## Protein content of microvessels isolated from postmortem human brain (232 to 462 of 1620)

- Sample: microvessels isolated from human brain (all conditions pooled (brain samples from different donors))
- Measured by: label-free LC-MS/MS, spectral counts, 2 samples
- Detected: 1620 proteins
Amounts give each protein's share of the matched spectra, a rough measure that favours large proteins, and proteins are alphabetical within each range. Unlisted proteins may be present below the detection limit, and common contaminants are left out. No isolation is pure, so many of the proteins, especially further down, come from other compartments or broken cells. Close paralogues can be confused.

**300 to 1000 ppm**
- ACADVL [P49748]  known location: mitochondrion
- ACLY [P53396]  known location: cytoplasm and cytosol
- ACSL3 [O95573]  known location: mitochondrion and peroxisome
- AHCYL1 [O43865]  known location: endoplasmic reticulum and cytoplasm
- AHSG [P02765]  known location: secreted
- AK5 [Q9Y6K8]  known location: cytoplasm
- ALDH3A2 [P51648]  known location: microsome membrane and endoplasmic reticulum
- ALDOA [P04075]  known location: cytoplasm and myofibril
- AMPH [P49418]  known location: cytoplasmic vesicle and secretory vesicle
- ANPEP [P15144]  known location: cell membrane
- ANXA1 [P04083]  known location: nucleus and cytoplasm
- ANXA11 [P50995]  known location: cytoplasm and melanosome
- ANXA3 [P12429]
- AOC3 [Q16853]  known location: cell membrane
- AP2A1 [O95782]  known location: cell membrane and membrane
- APMAP [Q9HDC9]  known location: membrane
- APOA4 [P06727]  known location: secreted
- APP [P05067]  known location: cell membrane and membrane
- ARL6IP5 [O75915]  known location: endoplasmic reticulum and cell membrane
- ASAH1 [Q13510]  known location: lysosome and secreted
- ATL3 [Q6DD88]  known location: endoplasmic reticulum
- ATP1A3 [P13637]  known location: cell membrane
- ATP1B1 [P05026]  known location: cell membrane and apical cell membrane
- ATP1B2 [P14415]  known location: cell membrane
- ATP1B3 [P54709]  known location: apical cell membrane and basolateral cell membrane
- ATP5ME [P56385]  known location: mitochondrion
- ATP5PD [O75947]  known location: mitochondrion
- BCAM [P50895]  known location: cell membrane
- BSG [P35613]  known location: melanosome and cell membrane
- C4BPA [P04003]  known location: secreted
- CAV1 [Q03135]  known location: Golgi and cell membrane
- CAVIN2 [O95810]  known location: cytoplasm and cytosol
- CCT3 [P49368]  known location: cytoplasm
- CCT5 [P48643]  known location: cytoplasm and cytoskeleton
- CCT7 [Q99832]  known location: cytoplasm
- CCT8 [P50990]  known location: cytoplasm and cytoskeleton
- CEMIP [Q8WUJ3]  known location: nucleus and cytoplasm
- CGNL1 [Q0VF96]  known location: cell junction and tight junction
- CISD2 [Q8N5K1]  known location: endoplasmic reticulum and mitochondrion
- CLIC4 [Q9Y696]  known location: cytoplasm and cytoskeleton
- CNTN1 [Q12860]  known location: cell membrane
- COL4A1 [P02462]  known location: secreted and extracellular space
- COPB1 [P53618]  known location: cytoplasm and Golgi
- CPT1A [P50416]  known location: mitochondrion
- CRMP1 [Q14194]  known location: cytoplasm and cytoskeleton
- CSE1L [P55060]  known location: cytoplasm and nucleus
- CTNNA1 [P35221]  known location: cytoplasm and cytoskeleton
- CTNNB1 [P35222]  known location: cytoplasm and nucleus
- CTSD [P07339]  known location: lysosome and melanosome
- CYFIP1 [Q7L576]  known location: cytoplasm and perinuclear region
- DAG1 [Q14118]  known location: secreted and extracellular space
- DDOST [P39656]  known location: endoplasmic reticulum
- DDX1 [Q92499]  known location: nucleus and cytoplasm
- DDX17 [Q92841]  known location: nucleus and nucleolus
- DDX46 [Q7L014]  known location: nucleus and cajal body
- DHRS7 [Q9Y394]  known location: endoplasmic reticulum
- DHX15 [O43143]  known location: nucleus and nucleolus
- EEF1G [P26641]
- EHD1 [Q9H4M9]  known location: recycling endosome membrane and early endosome membrane
- EMILIN1 [Q9Y6C2]  known location: secreted and extracellular space
- ENDOD1 [O94919]  known location: secreted
- ENO1 [P06733]  known location: cytoplasm and cell membrane
- EPB41L1 [Q9H4G0]  known location: cytoplasm and cytoskeleton
- EPB41L2 [O43491]  known location: cytoplasm and cytoskeleton
- ESYT2 [A0FGR8]  known location: cell membrane and endoplasmic reticulum
- F2 [P00734]  known location: secreted and extracellular space
- FARSB [Q9NSD9]  known location: cytoplasm
- FERMT2 [Q96AC1]  known location: cytoplasm and cell cortex
- FMNL3 [Q8IVF7]  known location: cytoplasm and cell membrane
- FRZB [Q92765]  known location: secreted
- FUBP1 [Q96AE4]  known location: nucleus
- GAPDH [P04406]  known location: cytoplasm and cytosol
- GDI1 [P31150]  known location: cytoplasm and Golgi
- GGT5 [P36269]  known location: membrane
- GNA13 [Q14344]  known location: cell membrane and melanosome
- GNAI2 [P04899]  known location: cytoplasm and cytoskeleton
- GNAS [P63092]  known location: cell membrane
- GPM6A [P51674]  known location: cell membrane and cell projection
- GSTM3 [P21266]  known location: cytoplasm
- GTF2I [P78347]  known location: cytoplasm and nucleus
- H2AZ1 [P0C0S5]  known location: nucleus and chromosome
- HACD3 [Q9P035]  known location: endoplasmic reticulum
- HADHB [P55084]  known location: mitochondrion and endoplasmic reticulum
- HDGFL3 [Q9Y3E1]  known location: nucleus
- HLA-A [P04439]  known location: cell membrane and endoplasmic reticulum
- HNRNPD [Q14103]  known location: nucleus and cytoplasm
- HNRNPH2 [P55795]  known location: nucleus and nucleoplasm
- HP1BP3 [Q5SSJ5]  known location: nucleus and chromosome
- HPCAL1 [P37235]  known location: membrane
- HTRA1 [Q92743]  known location: cell membrane and secreted
- HYOU1 [Q9Y4L1]  known location: endoplasmic reticulum
- IARS1 [P41252]  known location: cytoplasm and cytosol
- IDH2 [P48735]  known location: mitochondrion
- IDH3A [P50213]  known location: mitochondrion
- IFI16 [Q16666]  known location: nucleus and cytoplasm
- ITIH5 [Q86UX2]  known location: secreted
- ITPR1 [Q14643]  known location: endoplasmic reticulum and cytoplasmic vesicle
- KCTD12 [Q96CX2]  known location: presynaptic cell membrane and postsynaptic cell membrane
- KHSRP [Q92945]  known location: nucleus and cytoplasm
- KIF5B [P33176]  known location: cytoplasm and cytoskeleton
- LDHB [P07195]  known location: cytoplasm and mitochondrion
- LGALS1 [P09382]  known location: secreted and extracellular space
- LUC7L2 [Q9Y383]  known location: nucleus and nucleoplasm
- MAP1A [P78559]  known location: cytoplasm and cytoskeleton
- MAP1B [P46821]  known location: cytoplasm and cytoskeleton
- MAP2 [P11137]  known location: cytoplasm and cytoskeleton
- MAPRE3 [Q9UPY8]  known location: cytoplasm and cytoskeleton
- MAPT [P10636]  known location: cytoplasm and cytosol
- MCAM [P43121]  known location: membrane
- MECP2 [P51608]  known location: nucleus
- MGAT1 [P26572]  known location: Golgi and cytoplasm
- MPO [P05164]  known location: lysosome
- MTHFD1 [P11586]  known location: cytoplasm
- MYH10 [P35580]  known location: cell projection and lamellipodium
- MYL12A [P19105]
- MYL6 [P60660]
- MYLK [Q15746]  known location: cytoplasm and cell projection
- MYO5A [Q9Y4I1]
- MYO6 [Q9UM54]  known location: Golgi and nucleus
- NCAM1 [P13591]  known location: cell membrane and secreted
- NCEH1 [Q6PIU2]  known location: cell membrane and microsome
- NCKAP1 [Q9Y2A7]  known location: cell membrane and cell projection
- NDUFA9 [Q16795]  known location: mitochondrion
- NDUFS2 [O75306]  known location: mitochondrion
- NDUFS3 [O75489]  known location: mitochondrion
- NDUFV2 [P19404]  known location: mitochondrion
- NES [P48681]
- NOP56 [O00567]  known location: nucleus and nucleolus
- NOP58 [Q9Y2X3]  known location: nucleus and nucleolus
- NPM1 [P06748]  known location: nucleus and nucleolus
- NPNT [Q6UXI9]  known location: secreted and extracellular space
- NPTN [Q9Y639]  known location: cell membrane and postsynaptic density
- OGN [P20774]  known location: secreted and extracellular space
- OTUB1 [Q96FW1]  known location: cytoplasm
- PAFAH1B1 [P43034]  known location: cytoplasm and cytoskeleton
- PAPSS2 [O95340]
- PARP1 [P09874]  known location: chromosome and nucleus
- PCYOX1 [Q9UHG3]  known location: lysosome
- PDIA4 [P13667]  known location: endoplasmic reticulum and melanosome
- PDXK [O00764]  known location: cytoplasm and cytosol
- PFKP [Q01813]  known location: cytoplasm
- PGAM1 [P18669]
- PGRMC1 [O00264]  known location: microsome membrane and smooth endoplasmic reticulum membrane
- PHGDH [O43175]
- PPP3CA [Q08209]  known location: cytoplasm and cell membrane
- PRDX2 [P32119]  known location: cytoplasm
- PRDX5 [P30044]  known location: mitochondrion and cytoplasm
- PRDX6 [P30041]  known location: cytoplasm and lysosome
- PRKCA [P17252]  known location: cytoplasm and cell membrane
- PURA [Q00577]  known location: nucleus
- PYGM [P11217]
- RAB11B [Q15907]  known location: recycling endosome membrane and cytoplasmic vesicle
- RAB14 [P61106]  known location: recycling endosome and early endosome membrane
- RAB3D [O95716]  known location: cell membrane
- RAC1 [P63000]  known location: cell membrane and melanosome
- RAD50 [Q92878]  known location: nucleus and chromosome
- RANBP2 [P49792]  known location: nucleus and nuclear pore complex
- RASIP1 [Q5U651]  known location: cytoplasm and perinuclear region
- RPL10 [P27635]  known location: cytoplasm
- RPL10A [P62906]  known location: cytoplasm
- RPL13A [P40429]  known location: cytoplasm
- RPL17 [P18621]  known location: cytoplasm
- RPL26 [P61254]  known location: cytoplasm
- RPL27 [P61353]  known location: cytoplasm and cytosol
- RPL4 [P36578]  known location: cytoplasm
- RPL5 [P46777]  known location: cytoplasm and nucleus
- RPL7 [P18124]  known location: cytoplasm
- RPN2 [P04844]  known location: endoplasmic reticulum
- RPS11 [P62280]  known location: cytoplasm and nucleus
- RPS13 [P62277]  known location: cytoplasm and nucleus
- RPS18 [P62269]  known location: cytoplasm
- RPS2 [P15880]  known location: cytoplasm and nucleus
- RPS20 [P60866]  known location: cytoplasm
- RPS4X [P62701]  known location: cytoplasm and nucleus
- RRAS [P10301]  known location: cell membrane
- RTCB [Q9Y3I0]  known location: nucleus and cytoplasm
- S100A8 [P05109]  known location: secreted and cytoplasm
- SAMHD1 [Q9Y3Z3]  known location: nucleus and chromosome
- SERPINF1 [P36955]  known location: secreted and melanosome
- SET [Q01105]  known location: cytoplasm and cytosol
- SF3B1 [O75533]  known location: nucleus
- SF3B3 [Q15393]  known location: nucleus
- SH3GL1 [Q99961]  known location: cytoplasm and early endosome membrane
- SH3GL2 [Q99962]  known location: cytoplasm and membrane
- SLC1A2 [P43004]  known location: cell membrane
- SLC1A3 [P43003]  known location: cell membrane
- SLC25A24 [Q6NUK1]  known location: mitochondrion
- SMC1A [Q14683]  known location: nucleus and chromosome
- SMC3 [Q9UQE7]  known location: nucleus and chromosome
- SNRNP70 [P08621]  known location: nucleus and nucleoplasm
- SNX3 [O60493]  known location: early endosome and cytoplasmic vesicle
- SOD2 [P04179]  known location: mitochondrion
- SORBS3 [O60504]  known location: cell junction and cytoplasm
- SRPX [P78539]  known location: cell surface
- SRSF2 [Q01130]  known location: nucleus and nucleoplasm
- SRSF7 [Q16629]  known location: nucleus and cytoplasm
- SSB [P05455]  known location: nucleus
- STAT1 [P42224]  known location: cytoplasm and nucleus
- STT3A [P46977]  known location: endoplasmic reticulum
- SUCLA2 [Q9P2R7]  known location: mitochondrion
- SUGP2 [Q8IX01]  known location: nucleus
- SULT1A3 [P0DMM9]  known location: cytoplasm
- SYNCRIP [O60506]  known location: cytoplasm and microsome
- SYT1 [P21579]  known location: cytoplasmic vesicle and secretory vesicle membrane
- TAGLN [Q01995]  known location: cytoplasm
- TAGLN3 [Q9UI15]
- TCP1 [P17987]  known location: cytoplasm and cytosol
- TFRC [P02786]  known location: cell membrane and melanosome
- TIMP3 [P35625]  known location: secreted and extracellular space
- TNPO1 [Q92973]  known location: cytoplasm and nucleus
- TNS2 [Q63HR2]  known location: cell junction and focal adhesion
- TNXB [P22105]  known location: secreted and extracellular space
- TPM3 [P06753]  known location: cytoplasm and cytoskeleton
- TUBA1A [Q71U36]  known location: cytoplasm and cytoskeleton
- TUBA4A [P68366]  known location: cytoplasm and cytoskeleton
- TUBB4A [P04350]  known location: cytoplasm and cytoskeleton
- U2AF2 [P26368]  known location: nucleus
- UBA1 [P22314]  known location: cytoplasm and mitochondrion
- UBA2 [Q9UBT2]  known location: cytoplasm and nucleus
- UCHL1 [P09936]  known location: cytoplasm and endoplasmic reticulum
- UGGT1 [Q9NYU2]  known location: endoplasmic reticulum
- UQCRC2 [P22695]  known location: mitochondrion
- VCAN [P13611]  known location: secreted and extracellular space
- VDAC2 [P45880]  known location: mitochondrion and membrane
- VDAC3 [Q9Y277]  known location: mitochondrion and membrane
- VSNL1 [P62760]
- XPO1 [O14980]  known location: cytoplasm and nucleus
- YWHAB [P31946]  known location: cytoplasm and melanosome
- YWHAG [P61981]  known location: cytoplasm and cytosol
- YWHAH [Q04917]
- YWHAZ [P63104]  known location: cytoplasm and melanosome